# Homo sapiens CDC6 – Cell division control protein 6 homolog

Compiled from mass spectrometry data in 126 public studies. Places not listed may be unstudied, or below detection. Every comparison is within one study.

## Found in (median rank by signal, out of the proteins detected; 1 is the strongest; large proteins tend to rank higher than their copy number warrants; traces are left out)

- hCMEC/D3 cells — rank 1300 of 5500 (2 studies, 380 to 2300)
- breast — rank 2300 of 5900 (1 study)
- embryoid bodies — rank 3200 of 9500 (1 study)
- K029A cells — rank 2900 of 6600 (1 study)
- Flp-In T-REx 293 cells — rank 3400 of 8300 (1 study)
- SUM159PT cells — rank 3200 of 7200 (1 study)
- Merkel cell carcinoma xenograft tumor (Homo sapiens with Mus musculus) — rank 4200 of 11000 (1 study)
- induced pluripotent stem cells — rank 3600 of 7900 (9 studies, middle half 3400 to 4400)
- embryonic stem cells — rank 3700 of 8000 (4 studies, 1700 to 4800)
- HEK293 cells — rank 3900 of 8500 (6 studies, 2700 to 5500)
- SW480 cells — rank 3600 of 7500 (2 studies, 1400 to 5900)
- HEK293T cells — rank 3700 of 7600 (9 studies, middle half 3300 to 4100)
- 293T cells (Homo sapiens with Severe acute respiratory syndrome coronavirus 2) — rank 3700 of 7600 (1 study)
- T-REx-293 cells — rank 4100 of 8900 (1 study)
- CD4+ T cells — rank 3900 of 7700 (1 study)
- 293T cells — rank 3900 of 7600 (1 study)
- glioblastoma cells — rank 3900 of 7200 (1 study)
- HAP1 cells — rank 4000 of 7400 (6 studies, 3000 to 5600)
- OV231 cells — rank 3900 of 7200 (1 study)
- Huh7 cells (Homo sapiens with Severe acute respiratory syndrome coronavirus 2) — rank 4000 of 7600 (1 study)
- LM2 cells — rank 4000 of 7400 (1 study)
- 1321N1 cells — rank 4900 of 11000 (1 study)
- HCT116 cells — rank 4500 of 8500 (4 studies, 3400 to 6000)
- colon cancer cells — rank 3900 of 6100 (1 study)
- cancer cell lines — rank 4200 of 7300 (1 study)
- T47D cells — rank 3900 of 5900 (1 study)
- HT-29 cells — rank 4400 of 7500 (1 study)
- KM12 cells — rank 4200 of 6700 (1 study)
- HaCaT cells (Homo sapiens with Human alphaherpesvirus 1) — rank 3900 of 5800 (1 study)
- MDA-MB-231 cells — rank 4200 of 6500 (6 studies, 3600 to 5400)
- Huh7 cells — rank 5000 of 9000 (4 studies, 4100 to 5400)
- HFFF-TERT fibroblasts (Homo sapiens with human cytomegalovirus) — rank 4500 of 7300 (1 study)
- OV81.2 cells — rank 4600 of 7200 (1 study)
- trophectoderm-like cells — rank 5100 of 8600 (1 study)
- HMC3 cells — rank 5000 of 8200 (1 study)
- HT-1080 cells — rank 5000 of 8200 (1 study)
- Flp-In 293 cells — rank 4900 of 7700 (1 study)
- Calu-3 cells (Homo sapiens with Severe acute respiratory syndrome coronavirus 2) — rank 4900 of 7400 (1 study)
- D283 Med cells — rank 5600 of 9600 (1 study)
- HEK293 Flp-In cells — rank 5300 of 8400 (1 study)
- MD55A3 cells — rank 5100 of 7700 (1 study)
- K562 cells — rank 5300 of 8100 (3 studies, 2600 to 5400)
- SK-MEL-28 cells — rank 6200 of 11000 (1 study)
- NALM-6 cells — rank 5400 of 8100 (1 study)
- MDA-MB-468 cells — rank 6400 of 11000 (1 study)
- HepG2 cells — rank 5600 of 8200 (2 studies, 5500 to 5700)
- LS180 cells — rank 6500 of 11000 (1 study)
- HaCaT cells — rank 5800 of 8400 (1 study)
- iPSC-derived cardiomyocytes — rank 6800 of 11000 (1 study)

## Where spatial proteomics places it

- nucleus — U2OS cells, NCI-H1568 cells, HEK293 cells
- Golgi apparatus, including endosome and lysosome (UniProt gives nucleus and cytoplasm) — NCI-H322 cells

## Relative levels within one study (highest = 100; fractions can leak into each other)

- HCC1954 cells 100, SK-BR-3 cells 83, HCC1937 cells 72, HCC1569 cells 46, down to MCF7 cells 24
- SUM149PT cells 100, CAL-51 cells 84, T47D cells 67, MDA-MB-157 cells 62, down to HCC1419 cells 34
- MDA-MB-231 cells 100, HCC1599 cells 97, HCC1937 cells 71, BT-549 cells 69, down to SUM185PE cells 49
- embryonic stem cells 100, embryoid bodies 51, foreskin fibroblasts 38
- PH5CH hepatocytes 100, HLE cells 94, Hep3B cells 80, HLF cells 73, down to SNU-387 cells 23
- PH5CM-LTb1 cells 100, PH5CH-LTm cells 97, PH5CH cells 60, HLE cells 56, down to SNU-387 cells 14
- K562 cells 100, NOMO-1 cells 45, MOLM-16 cells 24

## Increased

- EBV infection (2 days) vs uninfected, in primary B cells isolated from human peripheral blood and cultured: 3.4-fold (n=3)
- EBV infection (4 days) vs uninfected, in primary B cells isolated from human peripheral blood and cultured: 7.5-fold (n=3)
- EBV infection (7 days) vs uninfected, in primary B cells isolated from human peripheral blood and cultured: 6.5-fold (n=3)
- EBV infection (14 days) vs uninfected, in primary B cells isolated from human peripheral blood and cultured: 5.8-fold (n=3)
- EBV infection (28 days) vs uninfected, in primary B cells isolated from human peripheral blood and cultured: 4.2-fold (n=3)
- alpha variant SARS-CoV-2 (7 days) vs not infected, in human Calu-3 lung adenocarcinoma cells: 1.5-fold (n=3)
- BRG1 knockout after 8 months vs early time point, in human HCT116 colorectal cancer cells: 1.8-fold (n=2)
- Httex1 72Q-GFP vs GFP alone, in urea-soluble insoluble fraction of human HEK293 cells transfected with huntingtin exon 1 constructs: 6.9-fold (n=3)
- KRAS G13D vs wild-type KRAS expression, in human HEK293 Flp-In T-REx cells with tetracycline-induced KRAS-APEX2 fusion: 1.7-fold (n=3)
- E326K GCase overexpression vs empty vector, in human Flp-In T-REx HEK293 cells inducibly expressing V5-FLAG-tagged GCase or empty vector: 1.5-fold (n=2)
- MLN4924 (2 µM, 24 h) vs DMSO, in human HEK293T cells: 2.6-fold (n=3)
- MG132 (20 µM, 4 h) vs untreated, in human HEK293 Flp-In T-REx cells expressing PSMA4-miniTurbo: 1.8-fold (n=4)
- chronic heat stress 39 °C for 1 day vs 37 °C, wild type, in human HEK293T cells: 1.8-fold (n=3)
- chronic heat stress 39 °C for 4 days vs 37 °C, Hsp90α knockout, in human HEK293T cells: 1.8-fold (n=3)
- MG132 vs DMSO in complete medium, in human HEK293T cells: 4.1-fold (n=4)
- MLN4924 vs DMSO in complete medium, in human HEK293T cells: 4.3-fold (n=4)
- MG132 vs DMSO in cysteine-free medium, in human HEK293T cells: 8.5-fold (n=4)
- MLN4924 vs DMSO in cysteine-free medium, in human HEK293T cells: 4.4-fold (n=4)
- narciclasine (24 h) vs DMSO, in human HMC3 microglial cells: 1.7-fold (n=3)
- Torin2 (24 h) vs DMSO, in human HMC3 microglial cells: 1.9-fold (n=3)
- elesclomol with CuCl2 vs vehicle (DMSO), in human HT-1080 fibrosarcoma cells: 2.1-fold (n=3)
- 6 h (S phase) vs 0 h after release from palbociclib arrest, in human hTERT-RPE-1 cells synchronised with palbociclib: 2-fold (n=2)
- 10 h (G2) vs 0 h after release from palbociclib arrest, in human hTERT-RPE-1 cells synchronised with palbociclib: 2.2-fold (n=2)
- 15 h (M/early G1) vs 0 h after release from palbociclib arrest, in human hTERT-RPE-1 cells synchronised with palbociclib: 1.6-fold (n=2)
- 8 uM Bortezomib (4 h) vs untreated, proliferative cells, in human IMR90 lung fibroblasts: 3.5-fold (n=4)
- iPSC 201B7 vs parental dermal fibroblasts, in human induced pluripotent stem cells 201B7 vs human dermal fibroblasts HDF1388 in culture: quantified only in iPSC (n=3)
- day 17 of differentiation vs day 0, in human induced pluripotent stem cells differentiated into keratinocytes in culture: 3.1-fold (n=5)
- erdafitinib-resistant vs parental, in human JMSU1 bladder cancer cells: 1.7-fold (n=3)
- pitavastatin plus GGPP vs pitavastatin alone, in BRAF-inhibitor resistant cells, in human K029A melanoma cells: 3-fold (n=3)
- CDS2 knockout vs control sgRNA, in human K562 leukemia cells: 1.6-fold (n=4)
- VZV infection (48 h) vs uninfected, in human SK-N-BE2 neuroblastoma cells: 2.2-fold (n=12)
- VZV infection (22 h) vs uninfected, in human SK-N-BE2 neuroblastoma cells: quantified only in VZV 22 h (n=4)
- VZV infection (30 h) vs uninfected, in human SK-N-BE2 neuroblastoma cells: quantified only in VZV 30 h (n=4)
- temozolomide for 21 days vs untreated, in human U251 glioblastoma cells under continuous temozolomide treatment: 1.9-fold (n=5)

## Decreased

- gefitinib (24 h) vs untreated, both with control siRNA, in human A431 epidermoid carcinoma cells: 1.5-fold (n=3)
- gefitinib (48 h) vs untreated, both with control siRNA, in human A431 epidermoid carcinoma cells: 2.2-fold (n=3)
- A. baumannii outer membrane vesicles (100 μg/ml, 3 h) vs PBS, in human A549 lung epithelial cells: 3.4-fold (n=5)
- SARS-CoV-2 infection (24 h) vs mock, in human Calu-3 cells: 2.3-fold (n=3)
- cortical organoids (IDMA medium) vs undifferentiated iPSCs, in 10-week cortical organoids differentiated from human induced pluripotent stem cells vs human induced pluripotent stem cells (UCLiOO017-A-1 line): quantified only in iPSC (n=3)
- Torin vs DMSO, in cultured human cells (FamC set): 1.7-fold (n=4)
- Torin plus ATR inhibitor vs Torin alone, in cultured human cells (FamC set): 1.4-fold (n=4)
- Torin vs DMSO, in cultured human cells (FamB set): 1.7-fold (n=4)
- embryoid bodies vs iPSCs, in embryoid bodies differentiated from human hi12 iPSCs vs human hi12 induced pluripotent stem cells: 2.7-fold (n=3)
- embryoid body differentiation vs undifferentiated stem cells, in embryoid bodies differentiated from human H9 embryonic stem cells vs human H9 embryonic stem cells: 2-fold (n=3)
- embryoid body differentiation vs undifferentiated stem cells, in embryoid bodies differentiated from human HS980 embryonic stem cells vs human HS980 embryonic stem cells: 2.2-fold (n=3)
- CB039 (24 h) vs DMSO, in human HCT-116 colon cancer cells: 1.6-fold (n=4)
- doxycycline-induced SPG7 E409Q vs uninduced (DMSO), in human HEK cells with inducible His-tagged SPG7: 1.5-fold (n=5)
- acetaminophen plus interleukin-6 vs interleukin-6 alone, in human HepG2 hepatoma cells: 1.6-fold (n=3)
- diclofenac vs DMSO vehicle, in human HepG2 hepatoma cells: 2.3-fold (n=3)
- RSL3 vs vehicle (DMSO), in human HT-1080 fibrosarcoma cells: 1.7-fold (n=3)
- PHD2 and GSTP1 double knockout vs control, in human HT29 colorectal cancer cells: 2.3-fold (n=3)
- MERS-CoV infection (24 h) vs mock, in human Huh7 hepatoma cells: 1.3-fold (n=3)
- DMAG-17 (3 days) vs untreated, in proliferative early-passage human IMR90 lung fibroblasts: quantified only in untreated (n=3)
- serum starvation (0.01% FBS, 1 day) vs complete medium, in proliferative early-passage human IMR90 lung fibroblasts: quantified only in untreated (n=3)
- replicative senescent vs proliferative cells, in human IMR90 lung fibroblasts: 2.2-fold (n=4)
- replicative senescence vs proliferative, both treated with 8 uM Bortezomib for 4 h, in human IMR90 lung fibroblasts: 2.2-fold (n=4)
- induced hepatocytes vs iPSCs, both control, in induced hepatocytes differentiated from human iPSCs in culture vs human induced pluripotent stem cells: 2.2-fold (n=5)
- Ngn2-induced neurons (18 days) vs hiPSCs, in human hiPSC-derived Ngn2-induced neurons vs human hiPSCs: 4.8-fold (n=2)
- day 2 vs day 0 of neuronal differentiation, in H9 human embryonic stem cells differentiating into induced neurons by NGN2 induction: 3.2-fold (n=2)
- day 4 vs day 0 of neuronal differentiation, in H9 human embryonic stem cells differentiating into induced neurons by NGN2 induction: 4.8-fold (n=2)
- day 6 vs day 0 of neuronal differentiation, in H9 human embryonic stem cells differentiating into induced neurons by NGN2 induction: 4.6-fold (n=2)
- day 8 vs day 0 of neuronal differentiation, in H9 human embryonic stem cells differentiating into induced neurons by NGN2 induction: 3.6-fold (n=2); this study has 2 more such comparisons
- day 7 of neuronal induction vs undifferentiated iPSCs, in human iPSC-derived cells carrying doxycycline-inducible NGN2, cultured feeder-free: quantified only in iPSC (n=3)
- day 14 of neuronal induction vs undifferentiated iPSCs, in human iPSC-derived cells carrying doxycycline-inducible NGN2, cultured feeder-free: quantified only in iPSC (n=3)
- day 3 of neuronal differentiation vs undifferentiated iPSCs, in human KOLF2.1J iPSCs differentiated into neurons in culture: 7.6-fold (n=5)
- day 7 of neuronal differentiation vs undifferentiated iPSCs, in human KOLF2.1J iPSCs differentiated into neurons in culture: quantified only in day 0 (n=5)
- day 10 of neuronal differentiation vs undifferentiated iPSCs, in human KOLF2.1J iPSCs differentiated into neurons in culture: 7-fold (n=5)
- day 21 of neuronal differentiation vs undifferentiated iPSCs, in human KOLF2.1J iPSCs differentiated into neurons in culture: quantified only in day 0 (n=5)
- day 28 of neuronal differentiation vs undifferentiated iPSCs, in human KOLF2.1J iPSCs differentiated into neurons in culture: quantified only in day 0 (n=5)
- pitavastatin (24 h) vs DMSO, in BRAF-inhibitor resistant cells, in human K029A melanoma cells: 3.3-fold (n=3)
- CD44 siRNA knockdown vs control, in human MDA-MB-231 breast cancer cells: 1.9-fold (n=3)
- palbociclib (7 days) vs DMSO, in serum-containing medium, in human MDA-MB-231 breast cancer cells: 3.2-fold (n=2)
- palbociclib (7 days) vs DMSO, serum-free medium for the last 24 h, in human MDA-MB-231 breast cancer cells: 3.1-fold (n=3)
- IFN-γ (24 h) vs no IFN-γ, both with PTP4A1 siRNA, in human NCI-H1944 lung adenocarcinoma cells: 1.7-fold (n=3)
- IFN-γ (48 h) vs no IFN-γ, both with PTP4A1 siRNA, in human NCI-H1944 lung adenocarcinoma cells: 1.9-fold (n=3)
- doxycycline-induced CDS2 knockout vs DMSO vehicle, in human OMM2.5 uveal melanoma cells expressing Cas9 with a doxycycline-inducible CDS2 sgRNA: 4-fold (n=3)
- differentiation for 10 days vs undifferentiated, wild type, in human SH-SY5Y neuroblastoma cells: quantified only in WT undifferentiated (n=3)
- DOT1L inhibitor plus EZH2 inhibitor vs DMSO, in human SU-DHL-6 diffuse large B cell lymphoma cells: 1.7-fold (n=4)
- hypoxia vs normoxia, both at pH 6.4, in human SW1222 colorectal cancer cells: 2.3-fold (n=3)
- acidic pH 6.4 vs pH 7.4, both in hypoxia, in human SW1222 colorectal cancer cells: 1.9-fold (n=3)
- 2% DMSO vs N2B27 medium without DMSO, in human naive pluripotent stem cells differentiated in 2D culture toward trophectoderm: 2.5-fold

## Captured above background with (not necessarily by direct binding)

- HA-FLAG-CCNF pull-down vs HA-FLAG-TBC1D7 pull-down, in anti-HA pull-downs from human SH-SY5Y cells stably expressing HA-FLAG-tagged proteins: 190-fold (n=3)

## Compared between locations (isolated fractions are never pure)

- foreskin fibroblasts vs H9 embryonic stem cells, in Homo sapiens: 2.5-fold lower (n=3)
- immortalized HCMEC/D3 cells vs primary HBMVEC, in Homo sapiens: 3.9-fold higher (n=3)
- HepG2 cells vs PH5CH hepatocytes, in Homo sapiens: 3-fold lower (n=3)
- HT-29 cells vs iPSCs, in Homo sapiens: 3.6-fold lower (n=3)
- RKO cells vs iPSCs, in Homo sapiens: 2.3-fold lower (n=3)

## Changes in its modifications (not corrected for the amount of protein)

- K151 acetylation (Q99741): HDAC3 knockout with catalytically inactive HDAC3 vs wild type, in human HAP1 cells: 1.5-fold higher (n=3)
- K193 acetylation (Q99741): HDAC3 knockout with catalytically inactive HDAC3 vs wild type, in human HAP1 cells: 1.7-fold higher (n=3)
- S122 phosphorylation (Q99741): 30 min anti-IgM stimulation vs unstimulated, both with DMSO solvent, in human BL-2 Burkitt lymphoma cells: 2-fold lower (n=2)
- S419 phosphorylation (Q99741): LB-100 (4 µM, 12 h) vs untreated, in human SW-480 colorectal adenocarcinoma cells: 1.6-fold higher (n=4)
- S45 phosphorylation (Q99741): HBSS starvation (1 h) vs fed DMEM, in human A549 cells: 2.2-fold lower (n=6)
- S45 phosphorylation (Q99741): 10% serum (10 min) vs untreated, in human HaCaT cells: 4.4-fold lower (n=4)
- S45 phosphorylation (Q99741): Salmonella infection (30 min) vs uninfected, in human HCT116 cells: 3.3-fold lower (n=3)
- S45 phosphorylation (Q99741): Salmonella infection for 2 h vs 30 min, in human HCT116 cells: 1.8-fold higher (n=3)
- S45 phosphorylation (Q99741): cisplatin for 24 h vs untreated, V5 control cells, in human OVCAR5 ovarian cancer cells: 1.7-fold lower (n=4)
- S45 phosphorylation (Q99741): vvDD-IL2 vaccinia virus infection vs mock, in human PANC-1 pancreatic carcinoma cells: 1.3-fold lower (n=4)
- S45 phosphorylation (Q99741): USP7 inhibitor (2 h) vs untreated, in human retinal pigment epithelial cells: 1.4-fold lower (n=3)
- S45 phosphorylation (Q99741): DYRK1A(WT)-SFB overexpression vs parental, in human RPE-1 retinal pigment epithelial cells: 5.1-fold lower (n=4)
- S45 phosphorylation (Q99741): kinase-dead DYRK1A(K188R)-SFB vs wild-type DYRK1A-SFB overexpression, in human RPE-1 retinal pigment epithelial cells: 5.1-fold higher (n=4)
- S45 phosphorylation (Q99741): 10 µM ALGERNON (72 h) vs untreated, in human U251 glioblastoma cells: 3.5-fold higher (n=4)
- S54 phosphorylation (Q99741): MRTX1257 (24 h) vs DMSO, in human NCI-H358 lung cancer cells: 3.4-fold lower (n=4)
- S54 phosphorylation (Q99741): MRTX1257 (24 h) vs DMSO, in human MIA PaCa-2 pancreatic cancer cells: 5-fold lower (n=4)
- S54 phosphorylation (Q99741): cisplatin for 24 h vs untreated, V5 control cells, in human OVCAR5 ovarian cancer cells: quantified only in V5 untreated (n=4)
- S54 phosphorylation (Q99741): vvDD-IL2 vaccinia virus infection vs mock, in human PANC-1 pancreatic carcinoma cells: 1.7-fold lower (n=4)
- S54 phosphorylation (Q99741): okadaic acid vs untreated, in human retinal pigment epithelial cells: 1.7-fold lower (n=3)
- S54 phosphorylation (Q99741): 1 day vs 0 min of differentiation, in human pluripotent stem cells differentiating into cerebral organoids: 1.5-fold lower (n=4)
- S54 phosphorylation (Q99741): 4 days vs 0 min of differentiation, in human pluripotent stem cells differentiating into cerebral organoids: 3.8-fold lower (n=4)
- S54 phosphorylation (Q99741): 8 days vs 0 min of differentiation, in human pluripotent stem cells differentiating into cerebral organoids: 4.3-fold lower (n=4)
- S54 phosphorylation (Q99741): MRTX1257 (24 h) vs DMSO, in human SW837 colorectal cancer cells: 2.7-fold lower (n=4)
- S74 phosphorylation (Q99741): 10% serum (10 min) vs untreated, in human DLD-1 cells: 3.5-fold lower (n=4)
- S74 phosphorylation (Q99741): 10% serum (10 min) vs untreated, in human ML-1 cells: 3.2-fold lower (n=4)